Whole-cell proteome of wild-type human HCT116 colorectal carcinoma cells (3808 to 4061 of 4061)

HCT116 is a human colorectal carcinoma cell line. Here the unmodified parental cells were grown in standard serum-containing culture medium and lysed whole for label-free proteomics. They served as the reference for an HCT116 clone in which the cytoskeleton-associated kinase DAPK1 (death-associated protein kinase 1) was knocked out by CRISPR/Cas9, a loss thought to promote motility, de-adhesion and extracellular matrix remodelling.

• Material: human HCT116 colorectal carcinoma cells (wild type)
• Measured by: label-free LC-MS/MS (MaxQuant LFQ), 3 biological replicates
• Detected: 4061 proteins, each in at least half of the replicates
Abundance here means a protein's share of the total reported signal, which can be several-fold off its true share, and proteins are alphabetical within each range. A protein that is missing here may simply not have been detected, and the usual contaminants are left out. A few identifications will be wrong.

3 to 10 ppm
AP2-associated protein kinase 1 (AAK1); Alpha-aminoadipic semialdehyde synthase, mitochondrial (AASS); Peroxisomal acyl-coenzyme A oxidase 3 (ACOX3); Long-chain-fatty-acid--CoA ligase 1 (ACSL1); Actin-related protein 5 (ACTR5); Activity-dependent neuroprotector homeobox protein 2 (ADNP2); Delta-aminolevulinic acid dehydratase (ALAD); GDP-Man:Man(3)GlcNAc(2)-PP-Dol alpha-1,2-mannosyltransferase (ALG11); Serine/threonine-protein phosphatase 6 regulatory ankyrin repeat subunit A (ANKRD28); Ankyrin repeat and SAM domain-containing protein 1A (ANKS1A); AP-1 complex subunit sigma-3 (AP1S3); MICOS complex subunit MIC27 (APOOL); Arf-GAP with Rho-GAP domain, ANK repeat and PH domain-containing protein 1 (ARAP1).
Cotranscriptional regulator ARB2A (ARB2A); Brefeldin A-inhibited guanine nucleotide-exchange protein 2 (ARFGEF2); Rho guanine nucleotide exchange factor 12 (ARHGEF12); Armadillo repeat-containing protein 8 (ARMC8); Isoaspartyl peptidase/L-asparaginase (ASRGL1); Cyclic AMP-dependent transcription factor ATF-7 (ATF7); ATP synthase mitochondrial F1 complex assembly factor 1 (ATPAF1); Beta-1,4-galactosyltransferase 1 (B4GALT1); Polycomb complex protein BMI-1 (BMI1); BUD13 homolog (BUD13); UPF0688 protein C1orf174 (C1orf174); C2 domain-containing protein 2 (C2CD2); Splicing factor C9orf78 (C9orf78).
Calcium homeostasis modulator protein 2 (CALHM2); Caspase-8 (CASP8); Coiled-coil and C2 domain-containing protein 1A (CC2D1A); Coiled-coil domain-containing protein 134 (CCDC134); Coiled-coil domain-containing protein 22 (CCDC22); Thyroid transcription factor 1-associated protein 26 (CCDC59); Hsp90 co-chaperone Cdc37-like 1 (CDC37L1); Threonylcarbamoyladenosine tRNA methylthiotransferase (CDKAL1); Centromere protein C (CENPC); Centrosomal protein 43 (CEP43); Charged multivesicular body protein 4a (CHMP4A); Protein capicua homolog (CIC); CAP-Gly domain-containing linker protein 1 (CLIP1).
Clathrin light chain A (CLTA); Connector enhancer of kinase suppressor of ras 1 (CNKSR1); Conserved oligomeric Golgi complex subunit 6 (COG6); Collagen alpha-1(VI) chain (COL6A1); Cytochrome c oxidase copper chaperone (COX17); Copine-7 (CPNE7); Probable serine carboxypeptidase CPVL (CPVL); Beta/gamma crystallin domain-containing protein 1 (CRYBG1); RNA polymerase II subunit A C-terminal domain phosphatase (CTDP1); CTD small phosphatase-like protein 2 (CTDSPL2); Cathepsin Z (CTSZ); Cytochrome b5 (CYB5A); NADH-cytochrome b5 reductase 2 (CYB5R2).
DNA fragmentation factor subunit beta (DFFB); Short-chain dehydrogenase/reductase 3 (DHRS3); Probable ATP-dependent RNA helicase DHX34 (DHX34); Kinetochore-associated protein DSN1 homolog (DSN1); tRNA-dihydrouridine(16/17) synthase [NAD(P)(+)]-like (DUS1L); Dual specificity protein phosphatase 23 (DUSP23); Dual specificity tyrosine-phosphorylation-regulated kinase 1A (DYRK1A); Polycomb protein EED (EED); Selenocysteine-specific elongation factor (EEFSEC); Ephrin-B1 (EFNB1); Histone-lysine N-methyltransferase EHMT1 (EHMT1); Etoposide-induced protein 2.4 homolog (EI24); eIF-2-alpha kinase GCN2 (EIF2AK4).
Elongator complex protein 4 (ELP4); Endonuclease G, mitochondrial (ENDOG); Ephrin type-A receptor 1 (EPHA1); Epsin-2 (EPN2); Electron transfer flavoprotein-ubiquinone oxidoreductase, mitochondrial (ETFDH); Exosome complex component CSL4 (EXOSC1); Exostosin-like 3 (EXTL3); Fatty-acid amide hydrolase 1 (FAAH); Protein FAM118B (FAM118B); Protein FAM177A1 (FAM177A1); F-box only protein 11 (FBXO11); F-box only protein 21 (FBXO21); Bis(5'-adenosyl)-triphosphatase (FHIT).
FLYWCH family member 2 (FLYWCH2); Formin-binding protein 4 (FNBP4); Frataxin, mitochondrial (FXN); Gamma-aminobutyric acid receptor-associated protein (GABARAP/GABARAPL1); Glutamyl-tRNA(Gln) amidotransferase subunit C, mitochondrial (GATC); mRNA export factor GLE1 (GLE1); Golgin subfamily A member 5 (GOLGA5); General transcription factor IIH subunit 3 (GTF2H3); E3 ISG15--protein ligase HERC5 (HERC5); SWI/SNF-related matrix-associated actin-dependent regulator of chromatin subfamily E member 1-related (HMG20B); HMG domain-containing protein 4 (HMGXB4); Protein Hook homolog 3 (HOOK3); Interferon-induced transmembrane protein 3 (IFITM3).
SOSS complex subunit C (INIP); Phosphatidylinositol 3,4,5-trisphosphate 5-phosphatase 2 (INPPL1); Integrator complex subunit 10 (INTS10); Intersectin-1 (ITSN1); Jupiter microtubule associated homolog 2 (JPT2); KH homology domain-containing protein 4 (KHDC4); Uncharacterized protein KIAA1671 (KIAA1671); Kinesin light chain 2 (KLC2); La-related protein 1B (LARP1B); Lysocardiolipin acyltransferase 1 (LCLAT1); LIM and senescent cell antigen-like-containing domain protein 1 (LIMS1/LIMS2); Endoplasmic reticulum junction formation protein lunapark (LNPK); Leucine-rich repeat and calponin homology domain-containing protein 4 (LRCH4).
Ligand-dependent nuclear receptor-interacting factor 1 (LRIF1); Volume-regulated anion channel subunit LRRC8E (LRRC8E); Leucine-rich repeat flightless-interacting protein 2 (LRRFIP2); Membrane-associated guanylate kinase, WW and PDZ domain-containing protein 1 (MAGI1); Ensconsin (MAP7); Mitogen-activated protein kinase 8 (MAPK8); Acyl-coenzyme A thioesterase MBLAC2 (MBLAC2); Methyl-CpG-binding protein 2 (MECP2); Mediator of RNA polymerase II transcription subunit 22 (MED22); Calcium uptake protein 2, mitochondrial (MICU2); Protein MMP24OS (MMP24OS); Protein MON2 homolog (MON2); Myelin protein zero-like protein 1 (MPZL1).
Large ribosomal subunit protein uL18m (MRPL18); Large ribosomal subunit protein bL27m (MRPL27); Methylsterol monooxygenase 1 (MSMO1); Metaxin-3 (MTX3); Myosin light chain 1/3, skeletal muscle isoform (MYL1); Gamma-soluble NSF attachment protein (NAPG); NADH dehydrogenase (ubiquinone) complex I, assembly factor 6 (NDUFAF6); Protein arginine methyltransferase NDUFAF7, mitochondrial (NDUFAF7); E3 ubiquitin-protein ligase NEDD4-like (NEDD4L); Serine/threonine-protein kinase Nek9 (NEK9); Nucleolus and neural progenitor protein (NEPRO); Na(+)/H(+) exchange regulatory cofactor NHE-RF2 (NHERF2); 5-cytosine rRNA methyltransferase NSUN4 (NSUN4).
NEDD8 ultimate buster 1 (NUB1); Nuclear ubiquitous casein and cyclin-dependent kinase substrate 1 (NUCKS1); Protein odr-4 homolog (ODR4); Oxysterol-binding protein-related protein 5 (OSBPL5); tRNA N6-adenosine threonylcarbamoyltransferase (OSGEP); Phosphofurin acidic cluster sorting protein 1 (PACS1); Protein PALS1 (PALS1); Protein mono-ADP-ribosyltransferase PARP14 (PARP14); Protein PAXX (PAXX); Peroxisomal biogenesis factor 19 (PEX19); Peroxisomal targeting signal 1 receptor (PEX5); Phosphorylated adapter RNA export protein (PHAX); Lysine-specific demethylase PHF2 (PHF2).
PHD finger protein 21A (PHF21A); GPI ethanolamine phosphate transferase 2, catalytic subunit (PIGG); Phosphatidylinositol 3-kinase catalytic subunit type 3 (PIK3C3); Phosphatidylserine decarboxylase proenzyme, mitochondrial (PISD); Polyamine-modulated factor 1 (PMF1); Patatin-like phospholipase domain-containing protein 2 (PNPLA2); Podocalyxin (PODXL); DNA polymerase alpha catalytic subunit (POLA1); DNA-directed RNA polymerase I subunit RPA12 (POLR1H); DNA-directed RNA polymerase III subunit RPC8 (POLR3H); RING-type E3 ubiquitin-protein ligase PPIL2 (PPIL2); Protein phosphatase 1A (PPM1A); Protein phosphatase 1B (PPM1B).
5'-AMP-activated protein kinase subunit gamma-1 (PRKAG1); Serine/threonine-protein kinase D2 (PRKD2); PSME3-interacting protein (PSME3IP1); Rab11 family-interacting protein 5 (RAB11FIP5); Rab GTPase-activating protein 1-like (RABGAP1L); Rab-like protein 6 (RABL6); Ran-binding protein 10 (RANBP10); Ribonucleoprotein PTB-binding 2 (RAVER2); RAB7A-interacting MON1-CCZ1 complex subunit 1 (RIMOC1); Serine/threonine-protein kinase RIO3 (RIOK3); Active regulator of SIRT1 (RPS19BP1); Ribosomal protein S6 kinase alpha-5 (RPS6KA5); Ribosomal protein S6 kinase beta-1 (RPS6KB1).
Scaffold attachment factor B2 (SAFB2); Protein salvador homolog 1 (SAV1); Protein strawberry notch homolog 1 (SBNO1); Lysosome membrane protein 2 (SCARB2); Splicing factor, suppressor of white-apricot homolog (SFSWAP); Sideroflexin-2 (SFXN2); Tyrosine-protein phosphatase non-receptor type substrate 1 (SIRPA); NAD-dependent protein deacylase sirtuin-6 (SIRT6); UDP-galactose translocator (SLC35A2); Stromal membrane-associated protein 2 (SMAP2/SMAP1); Structural maintenance of chromosomes protein 5 (SMC5); Gamma-synuclein (SNCG); Transcription factor SOX-9 (SOX9/SOX8).
Kinetochore protein Spc25 (SPC25); Signal peptidase complex subunit 1 (SPCS1); Kunitz-type protease inhibitor 2 (SPINT2); SPRY domain-containing protein 7 (SPRYD7); StAR-related lipid transfer protein 9 (STARD9); Stimulator of interferon genes protein (STING1); E3 ubiquitin-protein ligase synoviolin (SYVN1); TBC1 domain family member 10A (TBC1D10A); TBC1 domain family member 4 (TBC1D4); Tubulin-specific chaperone C (TBCC); Tyrosyl-DNA phosphodiesterase 1 (TDP1); Protein-glutamine gamma-glutamyltransferase 2 (TGM2); Protein timeless homolog (TIMELESS).
Mitochondrial import inner membrane translocase subunit Tim10 (TIMM10); Mitochondrial import inner membrane translocase subunit Tim9 (TIMM9); Serine/threonine-protein kinase tousled-like 2 (TLK2); Thymosin beta-4 (TMSB4X); Target of EGR1 protein 1 (TOE1); Apoptosis-stimulating of p53 protein 2 (TP53BP2); Targeting protein for Xklp2 (TPX2); TraB domain-containing protein (TRABD); E3 ubiquitin-protein ligase TRIM56 (TRIM56); Tetratricopeptide repeat protein 27 (TTC27); Gamma-taxilin (TXLNG); Thymidylate synthase (TYMS); Ubiquitin-associated protein 1 (UBAP1).
Ubiquitin-conjugating enzyme E2 S (UBE2S); Ceramide glucosyltransferase (UGCG); Ubiquinol-cytochrome c reductase complex assembly factor 4 (UQCC4); Vesicle transport protein USE1 (USE1); Ubiquitin carboxyl-terminal hydrolase 33 (USP33); Ubiquitin carboxyl-terminal hydrolase 36 (USP36); Vang-like protein 1 (VANGL1); Vacuolar protein sorting-associated protein 26C (VPS26C); Vacuolar protein-sorting-associated protein 36 (VPS36); Serine/threonine-protein kinase VRK3 (VRK3); Protein Wiz (WIZ); Protein wntless homolog (WLS); Splicing factor YJU2 (YJU2).
3'-5' RNA helicase YTHDC2 (YTHDC2); YTH domain-containing family protein 1 (YTHDF1); Palmitoyltransferase ZDHHC13 (ZDHHC13); Zinc finger MYM-type protein 1 (ZMYM1); MYND-type zinc finger-containing chromatin reader ZMYND8 (ZMYND8); Zinc finger protein 316 (ZNF316); Zinc finger protein 574 (ZNF574); Zinc finger protein 609 (ZNF609); Zinc finger protein 787 (ZNF787); Zinc finger protein 830 (ZNF830); Zinc finger protein 845 (ZNF845/ZNF320/ZNF321P).

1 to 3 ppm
Anoctamin-1 (ANO1); Choline dehydrogenase, mitochondrial (CHDH); DnaJ homolog subfamily B member 12 (DNAJB12); Extracellular matrix organizing protein FRAS1 (FRAS1); N-acetylglucosamine-1-phosphotransferase subunits alpha/beta (GNPTAB); Kelch domain-containing protein 4 (KLHDC4); E3 ubiquitin-protein ligase Midline-1 (MID1); Tudor-interacting repair regulator protein (NUDT16L1); Chronophin (PDXP); Glutamine and serine-rich protein 1 (QSER1).
Large neutral amino acids transporter small subunit 1 (SLC7A5); Sarcolemmal membrane-associated protein (SLMAP); Synaptogyrin-2 (SYNGR2); Transmembrane protein 192 (TMEM192); Meckelin (TMEM67); Telomerase RNA component interacting RNase (TRIR); Ubiquitin-like protein 4A (UBL4A); Upstream stimulatory factor 2 (USF2); Vesicle-associated membrane protein 8 (VAMP8); Palmitoyltransferase ZDHHC5 (ZDHHC5).
Zinc finger protein 593 (ZNF593); Zinc finger Ran-binding domain-containing protein 2 (ZRANB2).